## Chlorocebus sabaeus AKAP9 A-kinase anchoring protein 9

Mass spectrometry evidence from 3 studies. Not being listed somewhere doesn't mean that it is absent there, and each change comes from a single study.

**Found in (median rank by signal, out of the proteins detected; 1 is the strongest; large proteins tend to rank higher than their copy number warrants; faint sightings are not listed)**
• Vero E6 cells (Chlorocebus sabaeus with Severe acute respiratory syndrome coronavirus 2) | no. 1800 of 5200 (2 studies, 1500 to 2200)
• Vero E6 cells | no. 1900 of 5100 (2 studies, 1600 to 2200)
• COS-7 cells | no. 4500 of 7900 (1 study)